== CLIC5 – Chloride intracellular channel protein 5 in Homo sapiens ==

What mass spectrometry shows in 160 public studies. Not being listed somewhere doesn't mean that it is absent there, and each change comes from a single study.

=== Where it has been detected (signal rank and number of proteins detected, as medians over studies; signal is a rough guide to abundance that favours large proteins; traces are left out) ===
- glomerulus	#180 of 1700 (4 studies, 120 to 200)
- glomeruli	#360 of 3400 (2 studies, 180 to 530)
- lung	#590 of 3100 (9 studies, middle half 480 to 670)
- jejunal enterocytes	#890 of 6200 (1 study)
- kidney organoids	#730 of 3800 (2 studies, 250 to 1200)
- 3D intestinal model	#390 of 1100 (1 study)
- right ventricle myocardium	#610 of 2600 (1 study)
- jejunal mucosa	#1000 of 6400 (1 study)
- cholangiocytes	#1100 of 7500 (1 study)
- uterine fluid	#670 of 2400 (1 study)
- ileum	#860 of 3500 (1 study)
- type 2 skeletal muscle fibers	#630 of 1900 (1 study)
- placenta	#680 of 2000 (2 studies, 660 to 690)
- intestine	#740 of 2200 (1 study)
- left ventricle	#1200 of 5000 (5 studies, 1100 to 1900)
- 3D intestinal model (Homo sapiens with Entamoeba histolytica)	#600 of 1200 (1 study)
- ileal surface epithelium	#560 of 1100 (1 study)
- stem cell-derived cardiomyocyte aggregates	#1100 of 4000 (1 study)
- retina	#1200 of 4100 (2 studies, 550 to 1800)
- type 1 skeletal muscle fibers	#810 of 1900 (1 study)
- left ventricle myocardium	#980 of 2700 (2 studies, 560 to 1400)
- left atrium	#1400 of 5300 (1 study)
- AsPC-1 cells	#1600 of 6700 (1 study)
- right atrium	#1400 of 5200 (2 studies, 1300 to 1500)
- skeletal muscle	#940 of 2100 (14 studies, middle half 850 to 1000)
- thoracic aorta	#1700 of 6800 (1 study)
- visceral adipose tissue	#830 of 1600 (1 study)
- alveoli	#800 of 1400 (1 study)
- interventricular septum	#1600 of 5400 (1 study)
- iPSC-derived cardiomyocytes	#1800 of 6300 (2 studies, 1400 to 2200)
- heart	#1400 of 3500 (4 studies, 970 to 1800)
- kidney cortex	#1600 of 4600 (2 studies, 1100 to 2100)
- heart left ventricle	#1500 of 4300 (4 studies, 580 to 2200)
- placental villi	#1300 of 3200 (1 study)
- terminal ileum	#920 of 1500 (1 study)
- lung alveoli	#980 of 1700 (1 study)
- soleus muscle	#1700 of 4700 (2 studies, 1000 to 2300)
- cardiac microtissues	#1300 of 2800 (1 study)
- intestinal organoid monolayers (Homo sapiens with microbial community)	#2000 of 6300 (1 study)
- lung tumor	#2100 of 6600 (3 studies, 1200 to 3800)
- skeletal muscle fibers	#1300 of 2400 (3 studies, 960 to 1600)
- amniotic fluid	#1100 of 1800 (1 study)
- OVSAHO cells	#2000 of 5000 (1 study)
- placental villi (Homo sapiens with Zika virus)	#1600 of 3200 (1 study)
- thrombus	#1400 of 2300 (1 study)
- pancreatic cancer cells	#2300 of 6300 (1 study)
- cardiac organoids	#2200 of 5200 (2 studies, 1500 to 2800)
- muscle-tendon tissue	#1700 of 3000 (1 study)
- colon organoids	#1400 of 2200 (1 study)
- medulloblastoma	#2600 of 7200 (1 study)
- thyroid	#1500 of 2200 (1 study)
- PANC-1 cells	#2600 of 6800 (2 studies, 2400 to 2900)
- tumor interstitial fluid	#1500 of 2200 (1 study)
- right atrial appendage	#2000 of 3900 (1 study)
- synovial membrane	#2700 of 7000 (1 study)
- bronchoalveolar lavage fluid	#1900 of 3200 (2 studies, 930 to 2900)
- bone marrow plasma cells	#2100 of 3900 (1 study)
- myocardium	#1800 of 2800 (1 study)
- kidney tubulointerstitium	#2800 of 6800 (1 study)
- kidney	#2200 of 3900 (3 studies, 1400 to 2500)
- pancreatic cancer cell lines	#2100 of 3500 (1 study)
- NIH:OVCAR-3 cells	#2500 of 4900 (1 study)
- ovarian tumor	#3200 of 8100 (2 studies, 2600 to 3900)
- Capan-2 cells	#2500 of 4900 (1 study)
- OE19 cells	#2100 of 3200 (1 study)
- jejunal enteroids	#3000 of 6700 (1 study)
- spleen	#2200 of 3200 (1 study)
- colorectal tumor	#3500 of 8000 (2 studies, 2700 to 4200)
- myotubes	#2700 of 4800 (1 study)
- subcutaneous adipose tissue	#2800 of 4800 (2 studies, 2700 to 2800)
- cultured cancer cells	#3700 of 8300 (1 study)
- HPAC cells	#3400 of 6100 (1 study)
- JHOC-5 cells	#3100 of 5100 (1 study)
- A2780 cells	#3100 of 4900 (1 study)
- placenta barrier model	#3700 of 7000 (1 study)
- low-grade serous ovarian carcinoma cell lines	#3200 of 5500 (1 study)
- breast	#3800 of 7300 (1 study)
- BJ-5ta cells	#3600 of 6400 (1 study)
- neutrophils	#3200 of 5000 (1 study)
- colorectal cancer organoids	#3600 of 6200 (1 study)
- U2OS cells	#4300 of 8700 (2 studies, 3500 to 5000)
- colon	#3600 of 5800 (2 studies, 3300 to 3900)
- SW1990 cells	#4000 of 7000 (1 study)
- JJN-3 cells	#4500 of 8400 (1 study)
- liver metastasis	#4100 of 7000 (1 study)
- DLD-1 cells	#3900 of 6100 (2 studies, 1600 to 6300)
- MM.1S cells	#4000 of 6100 (2 studies, 3500 to 4600)
- LS1034 cells	#4600 of 7900 (1 study)
- NCI-H929 cells	#4900 of 8500 (1 study)
- choroid plexus organoids	#4300 of 6300 (1 study)
- A549 cells	#5000 of 8500 (2 studies, 4200 to 5800)
- peripheral blood mononuclear cells	#4500 of 6600 (1 study)
- HEK293T cells	#4900 of 7600 (2 studies, 3700 to 6000)
- colon goblet cells	#4600 of 6800 (1 study)
- SW620 cells	#4700 of 6800 (1 study)
- OVCAR-3 cells	#5300 of 8700 (2 studies, 4300 to 6400)
- SW480 cells	#5900 of 8500 (1 study)

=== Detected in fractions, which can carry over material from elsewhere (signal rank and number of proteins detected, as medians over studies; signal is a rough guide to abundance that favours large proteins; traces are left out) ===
- amniotic fluid, extracellular vesicles	#340 of 3400 (3 studies, 210 to 620)
- lung, soluble fraction	#410 of 2300 (1 study)
- ascites, extracellular vesicles	#350 of 1500 (1 study)
- lung, extracellular vesicles	#520 of 1800 (1 study)
- glomerulus, cellular fraction	#620 of 2300 (1 study)
- nasal epithelial cells, mucus	#1200 of 4000 (1 study)
- retina, RIPA buffer extract	#1300 of 4600 (1 study)

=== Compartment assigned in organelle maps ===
- mitochondrion	iPSC-CMs

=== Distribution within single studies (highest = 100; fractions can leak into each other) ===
- large intestine cancer cell lines 100, ovary cancer cell lines 58, pancreas cancer cell lines 45, haematopoietic and lymphoid cancer cell lines 28, down to soft tissue cancer cell lines 15
- COG-LL-394h cells 100, COG-LL-355h cells 91, REH cells 28, MHH-CALL-4 cells 23, down to KARPAS-45 cells 6
- AsPC-1 cells 100, PANC-1 cells 35, HPAC cells 26, SW1990 cells 18, down to MIA PaCa-2 cells 5
- OVSAHO cells 100, NIH:OVCAR-3 cells 69, A2780 cells 46, JHOC-5 cells 46, down to KURAMOCHI cells 9

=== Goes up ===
- about 26 weeks vs about 20 weeks of gestation, in albumin-depleted amniotic fluid from pregnant women: 2.1× (n=7)
- TNFa-mix vs untreated, in human Caco-2 cells: 3.5× (n=6)
- SARS-CoV-2 infection (24 h) vs mock, in human Calu-3 cells: 1.3× (n=3)
- interferon gamma (600 ng/ml, 48 h) vs DMSO vehicle control, in colorectal cancer patient-derived organoid cells expanded in culture: 3.4× (n=3)
- invasive carcinoma vs FOXJ1-negative epithelium, in laser-microdissected epithelial cells from human fallopian tube lesions and high-grade serous carcinoma: 2.4× (n=6)
- day 60 vs day 5 of maturation, wild type, in human iPSC-derived cardiomyocytes: 9.8× (n=3)
- day 60 vs day 5 of maturation, cTnC D65A mutant, in human iPSC-derived cardiomyocytes: 6× (n=3)
- day 17 of differentiation vs day 0, in human induced pluripotent stem cells differentiated into keratinocytes in culture: quantified only in Day 17 (n=5)
- basal-out suspension culture vs Matrigel culture, both in differentiation medium for 6 days, in human jejunal enteroids derived from adult stem cells: 2.5× (n=4)
- apical-out suspension culture vs Matrigel culture, both in differentiation medium for 6 days, in human jejunal enteroids derived from adult stem cells: 7.6× (n=4)
- dexamethasone vs solvent control, in human MM1.S multiple myeloma cells: 2.8× (n=4)
- dexamethasone plus spironolactone 10 µM vs solvent control, in human MM1.S multiple myeloma cells: 3.4× (n=4)
- MEK inhibitor (72 h) vs DMSO, in human high-grade serous ovarian cancer cells: 1.7× (n=3)
- day 59 duct-like organoids vs day 13 pancreatic progenitors, in pancreatic cells differentiated in vitro from human embryonic stem cell line HUES8: 1.7× (n=3)
- 5 uM brequinar (24 h) vs DMSO, in human PaTu-8902 pancreatic cancer cells: 1.4× (n=3)
- 500 nM brequinar (7 days) vs DMSO, in human PaTu-8902 pancreatic cancer cells: 5.5× (n=3)
- 5 uM brequinar (7 days) vs DMSO, in human PaTu-8902 pancreatic cancer cells: 6.3× (n=3)
- hypoxia vs normoxia, both at pH 6.4, in human SW1222 colorectal cancer cells: 2.5× (n=3)
- acidic pH 6.4 vs pH 7.4, both in hypoxia, in human SW1222 colorectal cancer cells: 3.2× (n=3)

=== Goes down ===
- triple-negative breast tumor vs matched adjacent non-tumor tissue, in surgically resected breast tissue from patients with triple-negative breast cancer: 2.6× (n=9)
- ulcer edge vs paired non-involved tissue, in ileal biopsies from patients with Crohn's disease: 1.7× (n=8)
- live pathobiont cocktail (24 h) vs no treatment, in preterm infant-derived intestinal epithelial organoid monolayers: 1.5× (n=3)
- passage 0 vs day 17 of differentiation, in human induced pluripotent stem cells differentiated into keratinocytes in culture: quantified only in Day 17 (n=5)
- hypoxia (1% O2, 48 h) then 5-day normoxic recovery vs normoxia at day 25, in iPSC-derived kidney organoids at day 25 of differentiation: 1.5× (n=4)
- day 34 vs day 22 of differentiation, in kidney organoids differentiated from human induced pluripotent stem cells: 6.3× (n=3)
- differentiation day 2 (48 h) vs proliferating myoblasts (day -1), in immortalized human KM155C25 skeletal muscle satellite cells: 1.4× (n=3)
- differentiation day 3 (72 h) vs proliferating myoblasts (day -1), in immortalized human KM155C25 skeletal muscle satellite cells: 1.7× (n=3)
- differentiation day 4 (96 h) vs proliferating myoblasts (day -1), in immortalized human KM155C25 skeletal muscle satellite cells: 1.7× (n=3)
- idiopathic pulmonary fibrosis vs control, in lung tissue biopsies from adult patients: 4.6× (n=11)
- lung adenocarcinoma vs matched adjacent normal lung, in surgically resected lung tissue from lung adenocarcinoma patients: 2.9× (n=22)
- lung tumor vs normal tumor-adjacent tissue, in lung tissue of non-small cell lung cancer patients: 11× (n=25)
- idiopathic pulmonary fibrosis vs non-ILD control, in soluble protein fraction of human lung tissue: 12× (n=5)
- stimulation (anti-CD3/CD28, IL-12, IL-18, 18 h) vs IL-2 only, in IL-2 expanded human MAIT cells isolated from blood and cultured: 1.6× (n=4)
- reconditioning with whole blood vs decellularized, in tissue-engineered human veins: 1.3× (n=15)

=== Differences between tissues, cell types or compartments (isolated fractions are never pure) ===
- primary adipocytes vs stromal vascular fraction, in Homo sapiens: 17× lower (n=7)
- nucleus vs cytosol, resting cells, in Homo sapiens CD4+ T cells: 2.2× lower (n=3)
- membrane/organelle fraction vs cytosol, resting cells, in Homo sapiens CD4+ T cells: 1.8× lower (n=3)
- epithelium overlying fibroblastic foci vs IPF alveoli, in laser-capture microdissected formalin-fixed lung tissue from humans: 2.6× lower (n=11)
- fibroblastic foci vs IPF alveoli, in laser-capture microdissected formalin-fixed lung tissue from humans: 16× lower (n=12)
- KURAMOCHI vs OVSAHO cells, in Homo sapiens: 6.2× lower (n=6)
- KURAMOCHI vs NIHOVCAR3 cells, in Homo sapiens: 4.3× lower (n=6)
- small extracellular vesicles vs cell lysate, in human SW480 colorectal cancer cells: quantified only in SW480 sEV (n=3)
- large extracellular vesicles vs cell lysate, in human SW480 colorectal cancer cells: quantified only in SW480 lEV (n=3)
- small extracellular vesicles vs cell lysate, in human SW620 colorectal cancer cells: quantified only in SW620 sEV (n=3)
- large extracellular vesicles vs cell lysate, in human SW620 colorectal cancer cells: quantified only in SW620 lEV (n=3)